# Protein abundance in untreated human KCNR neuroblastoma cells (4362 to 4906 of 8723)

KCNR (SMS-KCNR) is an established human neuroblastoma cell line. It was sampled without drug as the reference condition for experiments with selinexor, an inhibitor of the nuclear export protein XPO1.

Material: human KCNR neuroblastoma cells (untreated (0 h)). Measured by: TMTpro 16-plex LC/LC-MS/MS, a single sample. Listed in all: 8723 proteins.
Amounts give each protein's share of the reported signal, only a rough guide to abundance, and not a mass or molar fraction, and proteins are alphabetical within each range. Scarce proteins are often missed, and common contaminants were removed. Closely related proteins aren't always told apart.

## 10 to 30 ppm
gene	protein
ABAT	4-aminobutyrate aminotransferase, mitochondrial
ABCB1	ATP-dependent translocase ABCB1
ABCB8	Mitochondrial potassium channel ATP-binding subunit
ABCC1	Multidrug resistance-associated protein 1
ACAA1	3-ketoacyl-CoA thiolase, peroxisomal
ACTR5	Actin-related protein 5
ADA	Adenosine deaminase
ADD3	Gamma-adducin
ADGRL1	Adhesion G protein-coupled receptor L1
ADGRL2	Adhesion G protein-coupled receptor L2
ADRM1	Proteasomal ubiquitin receptor ADRM1
AFG2B	ATPase family gene 2 protein homolog B
AGAP1	Arf-GAP with GTPase, ANK repeat and PH domain-containing protein 1
AGFG1	Arf-GAP domain and FG repeat-containing protein 1
AGO1	Protein argonaute-1
AKR7A2	Aflatoxin B1 aldehyde reductase member 2
ALDH1L2	Mitochondrial 10-formyltetrahydrofolate dehydrogenase
ALDH4A1	Delta-1-pyrroline-5-carboxylate dehydrogenase, mitochondrial
ALMS1	Centrosome-associated protein ALMS1
AMFR	E3 ubiquitin-protein ligase AMFR
AMPD3	AMP deaminase 3
ANAPC1	Anaphase-promoting complex subunit 1
ANAPC5	Anaphase-promoting complex subunit 5
ANKRD11	Ankyrin repeat domain-containing protein 11
ANKRD44	Serine/threonine-protein phosphatase 6 regulatory ankyrin repeat subunit B
AP1AR	AP-1 complex-associated regulatory protein
APC2	Adenomatous polyposis coli protein 2
APIP	Methylthioribulose-1-phosphate dehydratase
APLP2	Amyloid beta precursor like protein 2
ARAP3	Arf-GAP with Rho-GAP domain, ANK repeat and PH domain-containing protein 3
ARFGAP2	ADP-ribosylation factor GTPase-activating protein 2
ARFGEF3	Brefeldin A-inhibited guanine nucleotide-exchange protein 3
ARHGAP10	Rho GTPase-activating protein 10
ARHGAP23	Rho GTPase-activating protein 23
ARHGAP42	Rho GTPase-activating protein 42
ARHGAP6	Rho GTPase-activating protein 6
ARHGEF10L	Rho guanine nucleotide exchange factor 10-like protein
ARMC8	Armadillo repeat-containing protein 8
ARMCX2	Armadillo repeat-containing X-linked protein 2
ASB6	Ankyrin repeat and SOCS box protein 6
ASL	Argininosuccinate lyase
AURKB	Aurora kinase B
AUTS2	Autism susceptibility gene 2 protein
B4DP66	cDNA FLJ60755, highly similar to Leucine zipper putative tumor suppressor 2
BAG2	BAG family molecular chaperone regulator 2
BAIAP2	BAR/IMD domain-containing adapter protein 2
BBC3	Bcl-2-binding component 3, isoforms 1/2
BBS1	BBSome complex member BBS1
BCORL1	BCL-6 corepressor-like protein 1
BIVM-ERCC5	BIVM-ERCC5 readthrough
BLOC1S4	Biogenesis of lysosome-related organelles complex 1 subunit 4
BPHL	Serine hydrolase BPHL
BRAT1	Integrator complex assembly factor BRAT1
BRD9	Bromodomain-containing protein 9
BRF2	Transcription factor IIIB 50 kDa subunit
BRSK2	Serine/threonine-protein kinase BRSK2
C11orf68	UPF0696 protein C11orf68
C12orf10	C12orf10 protein
C12orf57	Protein C10
C1orf174	UPF0688 protein C1orf174
C2orf49	Ashwin
CABLES1	CDK5 and ABL1 enzyme substrate 1
CACNB3	Voltage-dependent L-type calcium channel subunit beta-3
CADPS	Calcium-dependent secretion activator 1
CAMKK1	Calcium/calmodulin-dependent protein kinase kinase 1
CAMSAP3	Calmodulin-regulated spectrin-associated protein 3
CASP7	Caspase-7
CCDC12	Coiled-coil domain-containing protein 12
CCDC43	Coiled-coil domain-containing protein 43
CCDC85C	Coiled-coil domain-containing protein 85C
CCNB2	G2/mitotic-specific cyclin-B2
CD63	CD63 antigen
CDC25C	M-phase inducer phosphatase 3
CDC34	Ubiquitin-conjugating enzyme E2 R1
CEP55	Centrosomal protein of 55 kDa
CEP78	Centrosomal protein of 78 kDa
CEP97	Centrosomal protein of 97 kDa
CFAP298	Cilia- and flagella-associated protein 298
CFAP298-TCP10L	CFAP298-TCP10L readthrough
CFAP99	Cilia- and flagella-associated protein 99
CHAC2	Glutathione-specific gamma-glutamylcyclotransferase 2
CHCHD2P9	Putative coiled-coil-helix-coiled-coil-helix domain-containing protein CHCHD2P9, mitochondrial
CHN2	Beta-chimaerin
CHPF2	Chondroitin sulfate glucuronyltransferase
CIC	Protein capicua homolog
CKMT2	Creatine kinase S-type, mitochondrial
CLK2	Dual specificity protein kinase CLK2
CLVS2	Clavesin-2
CNOT4	CCR4-NOT transcription complex subunit 4
COL24A1	Collagen alpha-1(XXIV) chain
COL6A6	Collagen alpha-6(VI) chain
COMMD10	COMM domain-containing protein 10
COMMD2	COMM domain-containing protein 2
COMMD7	COMM domain-containing protein 7
CPNE2	Copine-2
CTH	Cystathionine gamma-lyase
CTSC	Dipeptidyl peptidase 1
CWC22	Pre-mRNA-splicing factor CWC22 homolog
CZIB	CXXC motif containing zinc binding protein
DAD1	Dolichyl-diphosphooligosaccharide--protein glycosyltransferase subunit DAD1
DCAF8	DDB1- and CUL4-associated factor 8
DCC1	Sister chromatid cohesion protein DCC1
DCHS1	Protocadherin-16
DDB2	DNA damage-binding protein 2
DENND4C	DENN domain-containing protein 4C
DIP2C	Disco-interacting protein 2 homolog C
DIPK1B	Divergent protein kinase domain 1B
DNAJC21	DnaJ homolog subfamily C member 21
DNAJC6	Auxilin
DNMT3B	DNA (cytosine-5)-methyltransferase 3B
DOCK5	Dedicator of cytokinesis protein 5
DPP7	Dipeptidyl peptidase 2
DPP9	Dipeptidyl peptidase 9
DSN1	Kinetochore-associated protein DSN1 homolog
DSN1_35402102_374aa	
DUSP11	RNA/RNP complex-1-interacting phosphatase
DXO	Decapping and exoribonuclease protein
DYNLL1	Dynein light chain 1, cytoplasmic
E2F3	Transcription factor E2F3
EBF3	Transcription factor COE3
ECD	Protein ecdysoneless homolog
EFHD2	EF-hand domain-containing protein D2
EIF1	Eukaryotic translation initiation factor 1
EIF2AK4	eIF-2-alpha kinase GCN2
EIF4E2	Eukaryotic translation initiation factor 4E type 2
EIF4E2_233421126_229aa	
EIPR1	EARP and GARP complex-interacting protein 1
ELL	RNA polymerase II elongation factor ELL
ELP2	Elongator complex protein 2
EMC3	ER membrane protein complex subunit 3
EML1	Echinoderm microtubule-associated protein-like 1
EML6	Echinoderm microtubule-associated protein-like 6
ENGASE	Cytosolic endo-beta-N-acetylglucosaminidase
EPHB4	Ephrin type-B receptor 4
EPN1	Epsin-1
ERCC5	DNA excision repair protein ERCC-5
ERCC6L	DNA excision repair protein ERCC-6-like
ERF	ETS domain-containing transcription factor ERF
ERI3	ERI1 exoribonuclease 3
ERLEC1	Endoplasmic reticulum lectin 1
ETS1	Protein C-ets-1
EVI5	Ecotropic viral integration site 5 protein homolog
EVX1	Homeobox even-skipped homolog protein 1
EXOSC5	Exosome complex component RRP46
EXOSC8	Exosome complex component RRP43
EXOSC9	Exosome complex component RRP45
EXT2	Exostosin-2
EXTL2	Exostosin-like 2
EZH2	Histone-lysine N-methyltransferase EZH2
FAH	Fumarylacetoacetase
FAM169A	Soluble lamin-associated protein of 75 kDa
FAM193A	Protein FAM193A
FAR1	Fatty acyl-CoA reductase 1
FARS2	Phenylalanine--tRNA ligase, mitochondrial
FBH1	F-box DNA helicase 1
FBLN1	Fibulin-1
FBXL20	F-box/LRR-repeat protein 20
FBXO11	F-box only protein 11
FBXO3	F-box only protein 3
FBXW9	F-box/WD repeat-containing protein 9
FERRY3	Ferry endosomal RAB5 effector complex subunit 3
FIBP	Acidic fibroblast growth factor intracellular-binding protein
FRRS1L	DOMON domain-containing protein FRRS1L
FUT8	Alpha-(1,6)-fucosyltransferase
FYCO1	FYVE and coiled-coil domain-containing protein 1
GALNT13	Polypeptide N-acetylgalactosaminyltransferase 13
GATA3	Trans-acting T-cell-specific transcription factor GATA-3
GBE1	1,4-alpha-glucan-branching enzyme
GCC1	GRIP and coiled-coil domain-containing protein 1
GEMIN6	Gem-associated protein 6
GEMIN8	Gem-associated protein 8
GFOD2	Glucose-fructose oxidoreductase domain-containing protein 2
GFPT2	Glutamine--fructose-6-phosphate aminotransferase [isomerizing] 2
GINS2	DNA replication complex GINS protein PSF2
GLRX5	Glutaredoxin-related protein 5, mitochondrial
GOLM2	Protein GOLM2
GPALPP1	GPALPP motifs-containing protein 1
GPATCH1	G patch domain-containing protein 1
GPC1	Glypican-1
GPC1_241375212_599aa	
GPD2	Glycerol-3-phosphate dehydrogenase, mitochondrial
GPKOW	G-patch domain and KOW motifs-containing protein
GPRASP2	G-protein coupled receptor-associated sorting protein 2
GSTT2B	Glutathione S-transferase theta-2B
GSTZ1	Maleylacetoacetate isomerase
GTF2H3	General transcription factor IIH subunit 3
HAUS6	HAUS augmin-like complex subunit 6
HDGFL3	Hepatoma-derived growth factor-related protein 3
HDHD3	Haloacid dehalogenase-like hydrolase domain-containing protein 3
HERC4	Probable E3 ubiquitin-protein ligase HERC4
HEXIM1	Protein HEXIM1
HIC2	Hypermethylated in cancer 2 protein
HOOK1	Protein Hook homolog 1
HOOK2	Protein Hook homolog 2
IAH1	Isoamyl acetate-hydrolyzing esterase 1 homolog
ICE1	Little elongation complex subunit 1
IDI1	Isopentenyl-diphosphate Delta-isomerase 1
IFT140	Intraflagellar transport protein 140 homolog
IGBP1	Immunoglobulin-binding protein 1
IGDCC4	Immunoglobulin superfamily DCC subclass member 4
IGF1R	Insulin-like growth factor 1 receptor
IGSF8	Immunoglobulin superfamily member 8
IKBKB	Inhibitor of nuclear factor kappa-B kinase subunit beta
IL17RA	Interleukin-17 receptor A
IL17RD	Interleukin-17 receptor D
INPPL1	Phosphatidylinositol 3,4,5-trisphosphate 5-phosphatase 2
IPO8	Importin-8
IQCB1	IQ calmodulin-binding motif-containing protein 1
IQGAP3	Ras GTPase-activating-like protein IQGAP3
ITCH	E3 ubiquitin-protein ligase Itchy homolog
JMJD1C	Probable JmjC domain-containing histone demethylation protein 2C
JPH1	Junctophilin-1
JPH4	Junctophilin-4
JUP	Junction plakoglobin
KALRN	Kalirin
KANSL1	KAT8 regulatory NSL complex subunit 1
KAT2A	Histone acetyltransferase KAT2A
KAT6B	Histone acetyltransferase KAT6B
KATNAL1	Katanin p60 ATPase-containing subunit A-like 1
KATNB1	Katanin p80 WD40 repeat-containing subunit B1
KCTD10	BTB/POZ domain-containing adapter for CUL3-mediated RhoA degradation protein 3
KCTD15	BTB/POZ domain-containing protein KCTD15
KIAA1191	Putative monooxygenase p33MONOX
KIAA2013	Uncharacterized protein KIAA2013
KIF16B	Kinesin-like protein KIF16B
KIF1C	Kinesin-like protein KIF1C
KLHL7	Kelch-like protein 7
KRAS	GTPase KRas
KTI12	Protein KTI12 homolog
LACTB2	Endoribonuclease LACTB2
LAMA2	Laminin subunit alpha-2
LAMTOR2	Ragulator complex protein LAMTOR2
LEMD3	Inner nuclear membrane protein Man1
LIMCH1	LIM and calponin homology domains-containing protein 1
LMBRD2	G-protein coupled receptor-associated protein LMBRD2
LRCH3	DISP complex protein LRCH3
LRFN1	Leucine-rich repeat and fibronectin type III domain-containing protein 1
LRPAP1	Alpha-2-macroglobulin receptor-associated protein
LRRC8B	Volume-regulated anion channel subunit LRRC8B
MACO1	Macoilin
MAD2L2	Mitotic spindle assembly checkpoint protein MAD2B
MAFF	Transcription factor MafF
MAFG	Transcription factor MafG
MAFK	Transcription factor MafK
MAN1A1	Mannosyl-oligosaccharide 1,2-alpha-mannosidase IA
MAN1A2	Mannosyl-oligosaccharide 1,2-alpha-mannosidase IB
MAN1B1	Endoplasmic reticulum mannosyl-oligosaccharide 1,2-alpha-mannosidase
MANBA	Beta-mannosidase
MAP3K7	Mitogen-activated protein kinase kinase kinase 7
MAP7D3	MAP7 domain-containing protein 3
MAST1	Microtubule-associated serine/threonine-protein kinase 1
MAST2	Microtubule-associated serine/threonine-protein kinase 2
MAST3	Microtubule-associated serine/threonine-protein kinase 3
MAST4	Microtubule-associated serine/threonine-protein kinase 4
MCAM	Cell surface glycoprotein MUC18
MED15	Mediator of RNA polymerase II transcription subunit 15
MEX3B	RNA-binding protein MEX3B
MEX3D	RNA-binding protein MEX3D
MICALL1	MICAL-like protein 1
MIEN1	Migration and invasion enhancer 1
MLLT3	Protein AF-9
MMP2	72 kDa type IV collagenase
MMTAG2	Multiple myeloma tumor-associated protein 2
MPHOSPH10	U3 small nucleolar ribonucleoprotein protein MPP10
MRPL50	Large ribosomal subunit protein mL50
MRPS11	Small ribosomal subunit protein uS11m
MSANTD2	Myb/SANT-like DNA-binding domain-containing protein 2
MSI1	RNA-binding protein Musashi homolog 1
MSRB2	Methionine-R-sulfoxide reductase B2, mitochondrial
MTCH1	Mitochondrial carrier homolog 1
MTCL2	Microtubule cross-linking factor 2
MTERF1	Transcription termination factor 1, mitochondrial
MTO1	5-taurinomethyluridine-[tRNA] synthase subunit MTO1, mitochondrial
MVK	Mevalonate kinase
MYG1	MYG1 exonuclease
MYH1	Myosin-1
MYO19	Unconventional myosin-XIX
NAA20	N-alpha-acetyltransferase 20
NAA30	N-alpha-acetyltransferase 30
NAA35	N-alpha-acetyltransferase 35, NatC auxiliary subunit
NAGLU	Alpha-N-acetylglucosaminidase
NCOA7	Nuclear receptor coactivator 7
NDUFA11	NADH dehydrogenase [ubiquinone] 1 alpha subcomplex subunit 11
NDUFA5	NADH dehydrogenase [ubiquinone] 1 alpha subcomplex subunit 5
NEDD9	Enhancer of filamentation 1
NEK7	Serine/threonine-protein kinase Nek7
NEPRO	Nucleolus and neural progenitor protein
NEURL4	Neuralized-like protein 4
NF2	Merlin
NFIA	Nuclear factor 1 A-type
NFIC	Nuclear factor 1 C-type
NFS1	Cysteine desulfurase
NFX1	Transcriptional repressor NF-X1
NFXL1	NF-X1-type zinc finger protein NFXL1
NGDN	Neuroguidin
NISCH	Nischarin
NME7	Nucleoside diphosphate kinase homolog 7
NOL4L	Nucleolar protein 4-like
NOS1AP	Carboxyl-terminal PDZ ligand of neuronal nitric oxide synthase protein
NPR2	Atrial natriuretic peptide receptor 2
NPTX2	Neuronal pentraxin-2
NRDC	Nardilysin
NRGN	Neurogranin
NRP2	Neuropilin-2
NSUN6	tRNA (cytosine(72)-C(5))-methyltransferase NSUN6
NT5C3A	Cytosolic 5'-nucleotidase 3A
NTHL1	Endonuclease III-like protein 1
NTMT1	N-terminal Xaa-Pro-Lys N-methyltransferase 1
NUDT15	Nucleotide triphosphate diphosphatase NUDT15
NUDT16	U8 snoRNA-decapping enzyme
NUDT3	Diphosphoinositol polyphosphate phosphohydrolase 1
NUDT4	Diphosphoinositol polyphosphate phosphohydrolase 2
OARD1	ADP-ribose glycohydrolase OARD1
OCIAD2	OCIA domain-containing protein 2
ORC4	Origin recognition complex subunit 4
OSBPL10	Oxysterol-binding protein-related protein 10
OSBPL9	Oxysterol-binding protein-related protein 9
OTULINL	Inactive ubiquitin thioesterase OTULINL
P3H4	Endoplasmic reticulum protein SC65
PACS2	Phosphofurin acidic cluster sorting protein 2
PALS1	Protein PALS1
PAM	Peptidyl-glycine alpha-amidating monooxygenase
PAPSS2	Bifunctional 3'-phosphoadenosine 5'-phosphosulfate synthase 2
PCDHGC3	Protocadherin gamma-C3
PCIF1	mRNA (2'-O-methyladenosine-N(6)-)-methyltransferase
PCYT1B	Choline-phosphate cytidylyltransferase B
PDSS2	All trans-polyprenyl-diphosphate synthase PDSS2
PDZRN3	E3 ubiquitin-protein ligase PDZRN3
PEG10	Retrotransposon-derived protein PEG10
PELO	Protein pelota homolog
PELP1_4607390_429aa	
PEX11B	Peroxisomal membrane protein 11B
PEX6	Peroxisomal ATPase PEX6
PGGT1B	Geranylgeranyl transferase type-1 subunit beta
PHACTR4	Phosphatase and actin regulator 4
PHC1	Polyhomeotic-like protein 1
PHF5A	PHD finger-like domain-containing protein 5A
PIBF1	Progesterone-induced-blocking factor 1
PICK1	PRKCA-binding protein
PIGS	GPI-anchor transamidase component PIGS
PIK3CB	Phosphatidylinositol 4,5-bisphosphate 3-kinase catalytic subunit beta isoform
PIK3R1	Phosphatidylinositol 3-kinase regulatory subunit alpha
PIK3R4	Phosphoinositide 3-kinase regulatory subunit 4
PIN4	Peptidyl-prolyl cis-trans isomerase NIMA-interacting 4
PIP5K1C	Phosphatidylinositol 4-phosphate 5-kinase type-1 gamma
PKMYT1	Membrane-associated tyrosine- and threonine-specific cdc2-inhibitory kinase
PKN2	Serine/threonine-protein kinase N2
PLBD2	Putative phospholipase B-like 2
PLPP3	Phospholipid phosphatase 3
PLXNA2	Plexin-A2
PNKD	Probable thioesterase PNKD
PNMA2	Paraneoplastic antigen Ma2
PNPLA6	Patatin-like phospholipase domain-containing protein 6
POGLUT3	Protein O-glucosyltransferase 3
POLE	DNA polymerase epsilon catalytic subunit A
POLR1B	DNA-directed RNA polymerase I subunit RPA2
POLR1G	DNA-directed RNA polymerase I subunit RPA34
POLR2D	DNA-directed RNA polymerase II subunit RPB4
POLR2F	DNA-directed RNA polymerases I, II, and III subunit RPABC2
POLR3C	DNA-directed RNA polymerase III subunit RPC3
POLR3F	DNA-directed RNA polymerase III subunit RPC6
POM121	Nuclear envelope pore membrane protein POM 121
POM121C	Nuclear envelope pore membrane protein POM 121C
POMGNT1	Protein O-linked-mannose beta-1,2-N-acetylglucosaminyltransferase 1
POMGNT2	Protein O-linked-mannose beta-1,4-N-acetylglucosaminyltransferase 2
POT1	Protection of telomeres protein 1
PPFIA2	Liprin-alpha-2
PPFIBP1-ALK	Tyrosine-protein kinase receptor
PPIL2	RING-type E3 ubiquitin-protein ligase PPIL2
PPIL3	Peptidyl-prolyl cis-trans isomerase-like 3
PPM1D	Protein phosphatase 1D
PPP5D1	Protein PPP5D1
PRDM2	PR domain zinc finger protein 2
PRKAA2	5'-AMP-activated protein kinase catalytic subunit alpha-2
PRMT6	Protein arginine N-methyltransferase 6
PROSER1	Proline and serine-rich protein 1
PRR14L	Protein PRR14L
PRRC2B	Protein PRRC2B
PRSS12	Neurotrypsin
PTCD1	Pentatricopeptide repeat-containing protein 1, mitochondrial
PTPRN2	Receptor-type tyrosine-protein phosphatase N2
PTRH2	Peptidyl-tRNA hydrolase 2, mitochondrial
PWP1	Periodic tryptophan protein 1 homolog
PWWP2A	PWWP domain-containing protein 2A
PWWP3A	PWWP domain-containing DNA repair factor 3A
Q2VIL8	RcCTAGE5
Q6ZVB1	cDNA FLJ42804 fis, clone BRCAN2002856, highly similar to AMYLOID BETA A4 PROTEIN-BINDING FAMILY A MEMBER 2
Q8TCI4	cDNA FLJ23854 fis, clone LNG06315
QNG1	Queuosine 5'-phosphate N-glycosylase/hydrolase
RAB11FIP1	Rab11 family-interacting protein 1
RAB14	Ras-related protein Rab-14
RAB23	Ras-related protein Rab-23
RABGEF1	Rab5 GDP/GTP exchange factor
RABGGTB	Geranylgeranyl transferase type-2 subunit beta
RALB	Ras-related protein Ral-B
RALGAPA1	Ral GTPase-activating protein subunit alpha-1
RANBP6	Ran-binding protein 6
RANBP9	Ran-binding protein 9
RAP1GAP2	Rap1 GTPase-activating protein 2
RASA2	Ras GTPase-activating protein 2
RBM20	RNA-binding protein 20
RBSN	Rabenosyn-5
RC3H1	Roquin-1
RCC1L	RCC1-like G exchanging factor-like protein
RCCD1	RCC1 domain-containing protein 1
RECQL4	ATP-dependent DNA helicase Q4
REXO1	RNA exonuclease 1 homolog
RFT1	Man(5)GlcNAc(2)-PP-dolichol translocation protein RFT1
RIMBP2	RIMS-binding protein 2
RIMOC1	RAB7A-interacting MON1-CCZ1 complex subunit 1
RIMS3	Regulating synaptic membrane exocytosis protein 3
RLIM	E3 ubiquitin-protein ligase RLIM
RNASEH1	Ribonuclease H1
RNF10	E3 ubiquitin-protein ligase RNF10
ROR2	Tyrosine-protein kinase transmembrane receptor ROR2
RPA3	Replication protein A 14 kDa subunit
RPP30	Ribonuclease P protein subunit p30
RPS6KA6	Ribosomal protein S6 kinase alpha-6
RPUSD2	Pseudouridylate synthase RPUSD2
RRAS2	Ras-related protein R-Ras2
RRM2B	Ribonucleoside-diphosphate reductase subunit M2 B
RUSF1	RUS family member 1
RWDD4	RWD domain-containing protein 4
SAT2	Thialysine N-epsilon-acetyltransferase
SBF2	Myotubularin-related protein 13
SCAPER	S phase cyclin A-associated protein in the endoplasmic reticulum
SCART1	Scavenger receptor cysteine-rich domain-containing protein SCART1
SCCPDH	Saccharopine dehydrogenase-like oxidoreductase
SCD	Stearoyl-CoA desaturase
SCO2	Protein SCO2 homolog, mitochondrial
SCPEP1	Retinoid-inducible serine carboxypeptidase
SCYL2	SCY1-like protein 2
SDE2	Splicing regulator SDE2
SEC23B	Protein transport protein Sec23B
SEPTIN10	Septin-10
SETX	Probable helicase senataxin
SF3A3	Splicing factor 3A subunit 3
SH3KBP1	SH3 domain-containing kinase-binding protein 1
SHMT1	Serine hydroxymethyltransferase, cytosolic
SHPRH	E3 ubiquitin-protein ligase SHPRH
SLC12A6	Solute carrier family 12 member 6
SLC30A6	Zinc transporter 6
SLC38A9	Neutral amino acid transporter 9
SLC7A2	Cationic amino acid transporter 2
SLC7A6	Y+L amino acid transporter 2
SLIT1	Slit homolog 1 protein
SLU7	Pre-mRNA-splicing factor SLU7
SMAP2	Stromal membrane-associated protein 2
SMARCAL1	SWI/SNF-related matrix-associated actin-dependent regulator of chromatin subfamily A-like protein 1
SMPD3	Sphingomyelin phosphodiesterase 3
SNRPD1	Small nuclear ribonucleoprotein Sm D1
SNX17	Sorting nexin-17
SNX8	Sorting nexin-8
SPIN1	Spindlin-1
SPIRE1	Protein spire homolog 1
SSH2	Protein phosphatase Slingshot homolog 2
SSNA1	Microtubule nucleation factor SSNA1
SSU72	RNA polymerase II subunit A C-terminal domain phosphatase SSU72
STIM1	Stromal interaction molecule 1
STK16	Serine/threonine-protein kinase 16
STK38	Serine/threonine-protein kinase 38
STK38L	Serine/threonine-protein kinase 38-like
STK4	Serine/threonine-protein kinase 4
STOM	Stomatin
STRN3	Striatin-3
STX6	Syntaxin-6
STXBP3	Syntaxin-binding protein 3
SYNE3	Nesprin-3
SYT7	Synaptotagmin-7
TAF3	Transcription initiation factor TFIID subunit 3
TAF5	Transcription initiation factor TFIID subunit 5
TAF9B	Transcription initiation factor TFIID subunit 9B
TBC1D1	TBC1 domain family member 1
TBC1D10B	TBC1 domain family member 10B
TBC1D24	TBC1 domain family member 24
TBC1D8	TBC1 domain family member 8
TCEAL4	Transcription elongation factor A protein-like 4
TCF12	Transcription factor 12
TCP11L1	T-complex protein 11-like protein 1
TCTN3	Tectonic-3
TENM2	Teneurin-2
TFAP2A	Transcription factor AP-2-alpha
THBS1	Thrombospondin-1
THUMPD2	U6 snRNA (guanine-N(2))-methyltransferase THUMPD2
TIA1	Cytotoxic granule associated RNA binding protein TIA1
TIMM21	Mitochondrial import inner membrane translocase subunit Tim21
TMED8	Protein TMED8
TMEM106B	Transmembrane protein 106B
TMEM168	Transmembrane protein 168
TMEM41A	Transmembrane protein 41A
TMEM63B	Mechanosensitive cation channel TMEM63B
TNRC6B	Trinucleotide repeat-containing gene 6B protein
TOM1L2	TOM1-like protein 2
TRAF2	TNF receptor-associated factor 2
TRAPPC11	Trafficking protein particle complex subunit 11
TRAPPC12	Trafficking protein particle complex subunit 12
TRAPPC6B	Trafficking protein particle complex subunit 6B
TRIM16	Tripartite motif-containing protein 16
TSC2	Tuberin
TSC22D2	TSC22 domain family protein 2
TSC22D4	TSC22 domain family protein 4
TSPOAP1	Peripheral-type benzodiazepine receptor-associated protein 1
TTC14	Tetratricopeptide repeat protein 14
TTF2	Transcription termination factor 2
TUT1	Speckle targeted PIP5K1A-regulated poly(A) polymerase
TYMS	Thymidylate synthase
UBN1	Ubinuclein-1
UFM1	Ubiquitin-fold modifier 1
UFSP2	Ufm1-specific protease 2
UNC13C	Protein unc-13 homolog C
UQCC6	Ubiquinol-cytochrome c reductase complex assembly factor 6
USP13	Ubiquitin carboxyl-terminal hydrolase 13
USP19	Ubiquitin carboxyl-terminal hydrolase 19
UXT	Protein UXT
VANGL2	Vang-like protein 2
VAV3	VAV3
VPS53	Vacuolar protein sorting-associated protein 53 homolog
VPS8	Vacuolar protein sorting-associated protein 8 homolog
VTI1A	Vesicle transport through interaction with t-SNAREs homolog 1A
WAC	WW domain-containing adapter protein with coiled-coil
WASL	Actin nucleation-promoting factor WASL
WBP4	WW domain-binding protein 4
WDR11	WD repeat-containing protein 11
WDR76	WD repeat-containing protein 76
WDTC1	WD and tetratricopeptide repeats protein 1
WIPF2	WAS/WASL-interacting protein family member 2
WWP2	NEDD4-like E3 ubiquitin-protein ligase WWP2
XPO6	Exportin-6
YEATS4	YEATS domain-containing protein 4
YIPF4	Protein YIPF4
YJU2	Splicing factor YJU2
ZBTB11	Zinc finger and BTB domain-containing protein 11
ZC3H8	Zinc finger CCCH domain-containing protein 8
ZC3HC1	Zinc finger C3HC-type protein 1
ZFP37	Zinc finger protein 37 homolog
ZFYVE19	Abscission/NoCut checkpoint regulator
ZNF354A	Zinc finger protein 354A
ZNF48	Zinc finger protein 48
ZNF576	Zinc finger protein 576
ZNF593	Zinc finger protein 593
ZNF629	Zinc finger protein 629
ZNF724	Zinc finger protein 724
ZNF787	Zinc finger protein 787
ZNF800	Zinc finger protein 800
ZNF85	Zinc finger protein 85